**Protein content of summer truffle (Tuber aestivum) fruit bodies (1 to 340 of 1363)**

Commercially traded summer truffles were washed, ground with dry ice, freeze-dried and extracted with a deoxycholate buffer before tryptic digestion and data-independent LC-MS/MS. Peptides were matched against a combined protein library built from the black Perigord, Italian white and summer truffle genomes. A protein can therefore carry an identifier from a related Tuber species when its peptides are shared.

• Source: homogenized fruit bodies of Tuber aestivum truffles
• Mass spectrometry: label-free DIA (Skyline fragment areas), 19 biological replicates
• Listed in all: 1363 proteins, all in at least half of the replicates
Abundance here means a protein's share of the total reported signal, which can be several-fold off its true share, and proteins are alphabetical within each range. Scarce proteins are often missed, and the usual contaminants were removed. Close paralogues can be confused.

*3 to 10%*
• Cellobiose dehydrogenase cytochrome domain-containing protein (GSTUAT00002879001)
• Uncharacterized protein (GSTUAT00005870001)

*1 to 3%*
• FMN-dependent alpha-hydroxy acid dehydrogenase (C7212DRAFT_283869)
• Catalase (GSTUAT00000355001)
• Uncharacterized protein (GSTUAT00001614001)
• Adenosylhomocysteinase (GSTUAT00001975001)
• Peptidase S8/S53 domain-containing protein (GSTUAT00002327001)
• Glutamate pyruvate transaminase (GSTUAT00002892001)
• alpha-glucosidase (GSTUAT00003051001)
• FMN hydroxy acid dehydrogenase domain-containing protein (GSTUAT00003160001)
• Linoleate 8R-lipoxygenase (GSTUAT00003219001)
• Uncharacterized protein (GSTUAT00004447001)
• ATP synthase subunit beta (GSTUAT00004616001)
• 5-methyltetrahydropteroyltriglutamate--homocysteine S-methyltransferase (GSTUAT00006763001)
• Transaldolase (GSTUAT00007536001)
• Superoxide dismutase [Cu-Zn] (GSTUM_00003168001)

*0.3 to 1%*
• tyrosinase (C7212DRAFT_172472)
• 5-methyltetrahydropteroyltriglutamate--homocysteine S-methyltransferase (C7212DRAFT_312258)
• GST N-terminal domain-containing protein (GSTUAT00000262001)
• Peptide hydrolase (GSTUAT00000290001)
• Receptor L-domain domain-containing protein (GSTUAT00001228001)
• Glutamate dehydrogenase (GSTUAT00001243001)
• glucan 1,3-beta-glucosidase (GSTUAT00001647001)
• Ubiquitin 3 binding protein But2 C-terminal domain-containing protein (GSTUAT00001699001)
• T6SS Phospholipase effector Tle1-like catalytic domain-containing protein (GSTUAT00001712001)
• inositol-3-phosphate synthase (GSTUAT00001812001)
• Cupin type-1 domain-containing protein (GSTUAT00002024001)
• Chaperone/heat shock protein Hsp12 (GSTUAT00002091001)
• CENP-V/GFA domain-containing protein (GSTUAT00002421001)
• Methyltransferase type 11 domain-containing protein (GSTUAT00002691001)
• Cyanovirin-N domain-containing protein (GSTUAT00003056001)
• Glyceraldehyde-3-phosphate dehydrogenase (GSTUAT00003179001)
• Tubulin beta chain (GSTUAT00003443001)
• Protein disulfide-isomerase (GSTUAT00003703001)
• tyrosinase (GSTUAT00003966001)
• Heat shock 70 kDa protein (GSTUAT00004671001)
• Malate dehydrogenase (GSTUAT00004717001)
• 6-phosphogluconate dehydrogenase, decarboxylating (GSTUAT00004760001)
• Malate dehydrogenase (GSTUAT00005619001)
• Flavodoxin-like domain-containing protein (GSTUAT00005748001)
• Dipeptidyl-peptidase V (GSTUAT00005755001)
• Uncharacterized protein (GSTUAT00005914001)
• Heat shock protein 60 (GSTUAT00005931001)
• Piwi domain-containing protein (GSTUAT00006249001)
• Serine hydroxymethyltransferase (GSTUAT00006265001)
• Endoplasmic reticulum chaperone BiP (GSTUAT00006308001)
• Enoyl reductase (ER) domain-containing protein (GSTUAT00006349001)
• Elongation factor 2 (GSTUAT00006411001)
• Transketolase (GSTUAT00008401001)
• S-adenosylmethionine synthase (GSTUAT00008566001)
• ATP synthase subunit alpha (GSTUAT00008671001)
• Phytase-like domain-containing protein (GSTUAT00008701001)
• Uncharacterized protein (GSTUAT00008872001)
• RRM domain-containing protein (GSTUAT00008892001)
• Uncharacterized protein (GSTUAT00009051001)
• Transaldolase (GSTUM_00000035001)
• (Perigord truffle) hypothetical protein (GSTUM_00001751001)
• (Perigord truffle) hypothetical protein (GSTUM_00003974001)
• 5-methyltetrahydropteroyltriglutamate--homocysteine S-methyltransferase (GSTUM_00005323001)
• (Perigord truffle) hypothetical protein (GSTUM_00011192001)
• Sulfate adenylyltransferase (MET3)

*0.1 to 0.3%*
• Copper acquisition factor BIM1-like domain-containing protein (C7212DRAFT_183252)
• Elongation factor 2 (C7212DRAFT_297859)
• Phosphoenolpyruvate carboxykinase (ATP) (C7212DRAFT_306829)
• Iron-sulfur cluster biogenesis chaperone, mitochondrial (C7212DRAFT_307997)
• CENP-V/GFA domain-containing protein (C7212DRAFT_308913)
• Malate dehydrogenase (C7212DRAFT_311367)
• HAD-like protein (C7212DRAFT_313919)
• GroES-like protein (C7212DRAFT_314659)
• GMC oxidoreductase (C7212DRAFT_323947)
• Catalase (C7212DRAFT_328608)
• Superoxide dismutase [Cu-Zn] (C7212DRAFT_330602)
• Heme peroxidase (C7212DRAFT_339907)
• Dipeptidyl-peptidase V (C7212DRAFT_340312)
• Enterotoxin (C7212DRAFT_346241)
• Transketolase (C7212DRAFT_358247)
• Bicupin, oxalate decarboxylase/oxidase (C7212DRAFT_359369)
• CFEM domain-containing protein (C7212DRAFT_362954)
• Carbohydrate Esterase Family 4 protein (C7212DRAFT_366260)
• Chaperonin GroL (C7212DRAFT_366567)
• Sulfite reductase [NADPH] subunit beta (GSTUAT00000042001)
• Histone H4 (GSTUAT00000229001)
• Band 7 domain-containing protein (GSTUAT00000310001)
• Peptidase M20 dimerisation domain-containing protein (GSTUAT00000521001)
• WSC domain-containing protein (GSTUAT00000862001)
• Uncharacterized protein (GSTUAT00001058001)
• Phosphoglucomutase (GSTUAT00001096001)
• Fructose-bisphosphate aldolase (GSTUAT00001103001)
• UTP--glucose-1-phosphate uridylyltransferase (GSTUAT00001335001)
• Cell division control protein 48 (GSTUAT00001467001)
• Aldehyde dehydrogenase (GSTUAT00001537001)
• Phosphoacetylglucosamine mutase (GSTUAT00001672001)
• Calmodulin (GSTUAT00001715001)
• Piwi domain-containing protein (GSTUAT00001868001)
• Mannitol-1-phosphate 5-dehydrogenase (GSTUAT00001931001)
• SMP-30/Gluconolactonase/LRE-like region domain-containing protein (GSTUAT00001962001)
• N-acetyltransferase domain-containing protein (GSTUAT00002062001)
• 14-3-3 domain-containing protein (GSTUAT00002143001)
• Glycogen debranching enzyme (GSTUAT00002661001)
• Probable beta-glucosidase E (GSTUAT00002869001)
• Uncharacterized protein (GSTUAT00002920001)
• Nicotinamide N-methyltransferase (GSTUAT00003104001)
• Uncharacterized protein (GSTUAT00003157001)
• Dihydrolipoamide acetyltransferase component of pyruvate dehydrogenase complex (GSTUAT00003177001)
• Multifunctional fusion protein (GSTUAT00003190001)
• T6SS Phospholipase effector Tle1-like catalytic domain-containing protein (GSTUAT00003220001)
• Uncharacterized protein (GSTUAT00003268001)
• Amine oxidase domain-containing protein (GSTUAT00003328001)
• Amine oxidase (GSTUAT00003433001)
• carbonic anhydrase (GSTUAT00003435001)
• Ribosome maturation protein SDO1/SBDS N-terminal domain-containing protein (GSTUAT00003855001)
• 14-3-3 domain-containing protein (GSTUAT00003875001)
• Actin (GSTUAT00003978001)
• SHSP domain-containing protein (GSTUAT00004038001)
• Superoxide dismutase (GSTUAT00004102001)
• Phosphatidylserine decarboxylase (GSTUAT00004306001)
• Aminopeptidase (GSTUAT00004609001)
• ADP/ATP translocase (GSTUAT00004754001)
• non-chaperonin molecular chaperone ATPase (GSTUAT00004813001)
• Mitochondrial genome maintenance protein MGM101 (GSTUAT00005023001)
• Enolase (GSTUAT00005116001)
• 40S ribosomal protein S18 (GSTUAT00005235001)
• Small ribosomal subunit protein uS7 domain-containing protein (GSTUAT00005284001)
• Nucleoside diphosphate kinase (GSTUAT00005350001)
• Glutamine synthetase (GSTUAT00005454001)
• calcium/calmodulin-dependent protein kinase (GSTUAT00005705001)
• 60S acidic ribosomal protein P0 (GSTUAT00005744001)
• Tubulin alpha chain (GSTUAT00005913001)
• VWFA domain-containing protein (GSTUAT00006170001)
• Pyruvate decarboxylase (GSTUAT00006260001)
• Peroxisomal hydratase-dehydrogenase-epimerase (GSTUAT00006405001)
• aspartyl aminopeptidase (GSTUAT00006671001)
• Alpha-1,4 glucan phosphorylase (GSTUAT00006784001)
• 10 kDa heat shock protein, mitochondrial (GSTUAT00006823001)
• fumarate reductase (NADH) (GSTUAT00006845001)
• peptide-methionine (S)-S-oxide reductase (GSTUAT00007141001)
• Formate dehydrogenase (GSTUAT00007156001)
• Uncharacterized protein (GSTUAT00007184001)
• Meiotic expression up-regulated protein 6 PH domain-containing protein (GSTUAT00007200001)
• Uncharacterized protein (GSTUAT00007228001)
• 40S ribosomal protein S3 (GSTUAT00007406001)
• Peptidase A1 domain-containing protein (GSTUAT00007608001)
• Ubiquitin-like domain-containing protein (GSTUAT00007740001)
• Dihydrolipoyl dehydrogenase (GSTUAT00007801001)
• Uncharacterized protein (GSTUAT00007893001)
• Peptidase M28 domain-containing protein (GSTUAT00008094001)
• DUF7871 domain-containing protein (GSTUAT00008137001)
• Alkaline phosphatase (GSTUAT00008363001)
• Prohibitin (GSTUAT00008397001)
• Septin-type G domain-containing protein (GSTUAT00008544001)
• Uncharacterized protein (GSTUAT00008698001)
• Peroxidase (GSTUAT00008852001)
• Aminopeptidase (GSTUAT00008857001)
• glycogenin glucosyltransferase (GSTUAT00008949001)
• Extracellular membrane protein CFEM domain-containing protein (GSTUAT00009141001)
• Proteasome subunit beta (GSTUM_00000459001)
• Triosephosphate isomerase (GSTUM_00001435001)
• Malate dehydrogenase (GSTUM_00001731001)
• acetate--CoA ligase (GSTUM_00002338001)
• Aldehyde dehydrogenase (GSTUM_00004330001)
• (Perigord truffle) hypothetical protein (GSTUM_00004391001)
• pyridoxal 5'-phosphate synthase (glutamine hydrolyzing) (GSTUM_00005271001)
• (Perigord truffle) hypothetical protein (GSTUM_00005604001)
• Pyruvate decarboxylase (GSTUM_00006321001)
• (Perigord truffle) hypothetical protein (GSTUM_00006474001)
• (Perigord truffle) hypothetical protein (GSTUM_00006891001)
• alpha-glucosidase (GSTUM_00008333001)
• (Perigord truffle) hypothetical protein (GSTUM_00010279001)
• (Perigord truffle) hypothetical protein (GSTUM_00011349001)
• Adenosylhomocysteinase (GSTUM_00011415001)
• (Perigord truffle) hypothetical protein (GSTUM_00012114001)

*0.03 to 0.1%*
• Glutamate pyruvate transaminase (C7212DRAFT_161415)
• Protein phosphatase 2C homolog 2 (C7212DRAFT_231598)
• Serine hydroxymethyltransferase (C7212DRAFT_231913)
• Mitochondrial carrier (C7212DRAFT_232027)
• 60S acidic ribosomal protein P0 (C7212DRAFT_273099)
• Phosphoacetylglucosamine mutase (C7212DRAFT_280301)
• Phosphoglucomutase (C7212DRAFT_285172)
• Protein disulfide-isomerase (C7212DRAFT_292246)
• Glycosyltransferase Family 4 protein (C7212DRAFT_299786)
• peptide-methionine (S)-S-oxide reductase (C7212DRAFT_307169)
• T6SS Phospholipase effector Tle1-like catalytic domain-containing protein (C7212DRAFT_314392)
• ATP synthase subunit beta (C7212DRAFT_326570)
• Asp-domain-containing protein (C7212DRAFT_326638)
• Uncharacterized protein (C7212DRAFT_332332)
• ATP-dependent molecular chaperone HSC82 (C7212DRAFT_334453)
• Calcofluor white hypersensitive protein (C7212DRAFT_338601)
• Uncharacterized protein (C7212DRAFT_348666)
• Cytochrome P450 (C7212DRAFT_353597)
• Zn-dependent exopeptidase (C7212DRAFT_356624)
• alpha-glucosidase (C7212DRAFT_358589)
• AAA ATPase (C7212DRAFT_361902)
• Proteasome subunit beta (GSTUAT00000114001)
• Phosphoribosylaminoimidazole-succinocarboxamide synthase (GSTUAT00000115001)
• KOW domain-containing protein (GSTUAT00000301001)
• D-lactate dehydratase (GSTUAT00000373001)
• Succinate dehydrogenase [ubiquinone] iron-sulfur subunit, mitochondrial (GSTUAT00000494001)
• AMP-activated protein kinase glycogen-binding domain-containing protein (GSTUAT00000606001)
• cAMP-dependent protein kinase regulatory subunit (GSTUAT00000619001)
• Alpha-L-rhamnosidase six-hairpin glycosidase domain-containing protein (GSTUAT00000679001)
• Malic enzyme (GSTUAT00000855001)
• BTB domain-containing protein (GSTUAT00000921001)
• Peptidase M20 dimerisation domain-containing protein (GSTUAT00001054001)
• GTP-binding protein rhoA (GSTUAT00001148001)
• YCII-related domain-containing protein (GSTUAT00001238001)
• Tricalbin (GSTUAT00001329001)
• STI1 domain-containing protein (GSTUAT00001331001)
• Vacuolar proton pump subunit B (GSTUAT00001413001)
• CCT-beta (GSTUAT00001423001)
• PPM-type phosphatase domain-containing protein (GSTUAT00001481001)
• RRM domain-containing protein (GSTUAT00001483001)
• Zn(2)-C6 fungal-type domain-containing protein (GSTUAT00001543001)
• Rho GDP-dissociation inhibitor (GSTUAT00001562001)
• V-type proton ATPase catalytic subunit A (GSTUAT00001568001)
• Ubiquitin-activating enzyme E1 1 (GSTUAT00001569001)
• Thioredoxin domain-containing protein (GSTUAT00001581001)
• 40S ribosomal protein S4 (GSTUAT00001639001)
• Small ribosomal subunit protein uS5 (GSTUAT00001758001)
• Obg-like ATPase 1 (GSTUAT00001960001)
• Citrate synthase (GSTUAT00002063001)
• CFEM domain-containing protein (GSTUAT00002146001)
• 2,3-bisphosphoglycerate-independent phosphoglycerate mutase (GSTUAT00002224001)
• MGS-like domain-containing protein (GSTUAT00002246001)
• adenine phosphoribosyltransferase (GSTUAT00002256001)
• Delta-aminolevulinic acid dehydratase (GSTUAT00002399001)
• acetyl-CoA C-acyltransferase (GSTUAT00002539001)
• Uncharacterized protein (GSTUAT00002552001)
• Citrate synthase (GSTUAT00002616001)
• Peptidyl-prolyl cis-trans isomerase (GSTUAT00002687001)
• Uncharacterized protein (GSTUAT00002693001)
• NmrA-like domain-containing protein (GSTUAT00002700001)
• thioredoxin-dependent peroxiredoxin (GSTUAT00002774001)
• Adenylosuccinate lyase (GSTUAT00002931001)
• Glucose-methanol-choline oxidoreductase N-terminal domain-containing protein (GSTUAT00003038001)
• Peptide hydrolase (GSTUAT00003042001)
• K Homology domain-containing protein (GSTUAT00003067001)
• Glutaredoxin domain-containing protein (GSTUAT00003068001)
• Phosphatase PP2A regulatory subunit A/Splicing factor 3B subunit 1-like HEAT repeat domain-containing protein (GSTUAT00003106001)
• Peptidase M3A/M3B catalytic domain-containing protein (GSTUAT00003162001)
• Uncharacterized protein (GSTUAT00003180001)
• Rhodanese domain-containing protein (GSTUAT00003406001)
• ABM domain-containing protein (GSTUAT00003449001)
• Polyadenylate-binding protein (GSTUAT00003522001)
• NADH-cytochrome b5 reductase (GSTUAT00003833001)
• Succinate dehydrogenase [ubiquinone] flavoprotein subunit, mitochondrial (GSTUAT00003858001)
• 26S proteasome regulatory subunit 7 homolog (GSTUAT00003859001)
• Glucose-methanol-choline oxidoreductase N-terminal domain-containing protein (GSTUAT00003889001)
• Calponin-homology (CH) domain-containing protein (GSTUAT00004021001)
• Fructose-1,6-bisphosphatase (GSTUAT00004103001)
• 2-oxoglutarate dehydrogenase, mitochondrial (GSTUAT00004109001)
• 40S ribosomal protein S21 (GSTUAT00004373001)
• Glyceraldehyde-3-phosphate dehydrogenase (GSTUAT00004380001)
• 40S ribosomal protein S17 (GSTUAT00004406001)
• Adenosine kinase (GSTUAT00004443001)
• Histone H2B (GSTUAT00004656001)
• Histone H1 (GSTUAT00004660001)
• ATP citrate synthase (GSTUAT00004740001)
• Probable Xaa-Pro aminopeptidase P (GSTUAT00004948001)
• Isocitrate dehydrogenase [NAD] subunit 2, mitochondrial (GSTUAT00005062001)
• Carboxypeptidase (GSTUAT00005237001)
• ATP synthase subunit d, mitochondrial (GSTUAT00005248001)
• DHHA2 domain-containing protein (GSTUAT00005348001)
• NAD-specific glutamate dehydrogenase (GSTUAT00005362001)
• FAS1 domain-containing protein (GSTUAT00005404001)
• Cytochrome c oxidase subunit 12, mitochondrial (GSTUAT00005635001)
• ATP-dependent RNA helicase FAL1 (GSTUAT00005709001)
• Carbamoyl phosphate synthase arginine-specific large chain, mitochondrial (GSTUAT00005766001)
• alpha-mannosidase (GSTUAT00005837001)
• Probable guanine deaminase (GSTUAT00005881001)
• Plasma membrane ATPase (GSTUAT00005924001)
• 26S proteasome regulatory subunit 6B homolog (GSTUAT00005964001)
• Alkaline phosphatase (GSTUAT00005995001)
• Endonuclease (GSTUAT00006025001)
• 1,3-beta-glucanosyltransferase (GSTUAT00006205001)
• peptidylprolyl isomerase (GSTUAT00006294001)
• Septin-type G domain-containing protein (GSTUAT00006298001)
• Aspartate aminotransferase (GSTUAT00006439001)
• Uncharacterized protein (GSTUAT00006476001)
• Thiolase N-terminal domain-containing protein (GSTUAT00006604001)
• NodB homology domain-containing protein (GSTUAT00006699001)
• Large ribosomal subunit protein uL18 C-terminal eukaryotes domain-containing protein (GSTUAT00006923001)
• Cytochrome P450 (GSTUAT00006927001)
• Gamma-glutamyltransferase (GSTUAT00007040001)
• Chitin-binding type-1 domain-containing protein (GSTUAT00007193001)
• Cytochrome b5 heme-binding domain-containing protein (GSTUAT00007238001)
• 60S acidic ribosomal protein P2 (GSTUAT00007286001)
• Small ribosomal subunit protein uS11 (GSTUAT00007412001)
• Cysteine synthase 1 (GSTUAT00007467001)
• Metallo-beta-lactamase domain-containing protein (GSTUAT00007513001)
• Ketol-acid reductoisomerase, mitochondrial (GSTUAT00007711001)
• T-complex protein 1 subunit gamma (GSTUAT00007735001)
• Aconitate hydratase, mitochondrial (GSTUAT00007809001)
• Inosine-5'-monophosphate dehydrogenase (GSTUAT00008057001)
• Uncharacterized protein (GSTUAT00008302001)
• Cleavage and polyadenylation specificity factor subunit 5 (GSTUAT00008315001)
• Heme peroxidase (GSTUAT00008360001)
• Chitin-binding type-4 domain-containing protein (GSTUAT00008381001)
• DUF7707 domain-containing protein (GSTUAT00008556001)
• PABS domain-containing protein (GSTUAT00008565001)
• MTHFR SAM-binding regulatory domain-containing protein (GSTUAT00008621001)
• Phosphoglycerate kinase (GSTUAT00008644001)
• HMG box domain-containing protein (GSTUAT00008648001)
• homocitrate synthase (GSTUAT00008723001)
• KARI N-terminal Rossmann domain-containing protein (GSTUAT00008808001)
• Proteasome subunit alpha type (GSTUAT00008844001)
• Clp R domain-containing protein (GSTUAT00008909001)
• Superoxide dismutase (GSTUM_00000647001)
• Peptide hydrolase (GSTUM_00001164001)
• Non-histone chromosomal protein 6 (GSTUM_00001197001)
• (Perigord truffle) hypothetical protein (GSTUM_00001682001)
• (Perigord truffle) hypothetical protein (GSTUM_00001755001)
• (Perigord truffle) hypothetical protein (GSTUM_00002320001)
• (Perigord truffle) hypothetical protein (GSTUM_00002784001)
• (Perigord truffle) hypothetical protein (GSTUM_00003177001)
• (Perigord truffle) hypothetical protein (GSTUM_00003300001)
• acetyl-CoA C-acetyltransferase (GSTUM_00003447001)
• (Perigord truffle) hypothetical protein (GSTUM_00004053001)
• (Perigord truffle) hypothetical protein (GSTUM_00004253001)
• Probable quinone oxidoreductase (GSTUM_00004387001)
• (Perigord truffle) hypothetical protein (GSTUM_00004558001)
• (Perigord truffle) hypothetical protein (GSTUM_00004607001)
• (Perigord truffle) hypothetical protein (GSTUM_00004644001)
• peptide-methionine (S)-S-oxide reductase (GSTUM_00004791001)
• Malate dehydrogenase (GSTUM_00005180001)
• Nuclear movement protein nudC (GSTUM_00006053001)
• Serine hydroxymethyltransferase (GSTUM_00006315001)
• (Perigord truffle) hypothetical protein (GSTUM_00006429001)
• Protein disulfide-isomerase (GSTUM_00006762001)
• ATP-dependent RNA helicase eIF4A (GSTUM_00008763001)
• (Perigord truffle) hypothetical protein (GSTUM_00009337001)
• (Perigord truffle) hypothetical protein (GSTUM_00009341001)
• aspartyl aminopeptidase (GSTUM_00009719001)
• Aminopeptidase (GSTUM_00009912001)
• Sulfite reductase [NADPH] subunit beta (GSTUM_00010016001)
• (Perigord truffle) hypothetical protein (GSTUM_00010358001)
• Proteasome subunit alpha type (GSTUM_00010410001)
• (Perigord truffle) hypothetical protein (GSTUM_00010746001)
• transketolase (GSTUM_00011095001)
• Ketol-acid reductoisomerase, mitochondrial (GSTUM_00011835001)
• Small COPII coat GTPase SAR1 (GSTUM_00012085001)

Oxidative-stress enzymes rank high, with Cu-Zn superoxide dismutase and catalase near the top. Several enzymes of the methyl cycle and linked one-carbon metabolism are prominent: cobalamin-independent methionine synthase, adenosylhomocysteinase, S-adenosylmethionine synthase and serine hydroxymethyltransferase. These enzymes support methionine turnover in fungi.